# exosc4 (Exosome complex component RRP41), Danio rerio

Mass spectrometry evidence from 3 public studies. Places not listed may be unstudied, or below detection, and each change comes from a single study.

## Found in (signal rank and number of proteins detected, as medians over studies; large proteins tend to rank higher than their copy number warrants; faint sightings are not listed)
- PAC2 cells  #2900 of 6400 (1 study)
- larva  #3100 of 6000 (1 study)
- larval trunk  #4500 of 6800 (1 study)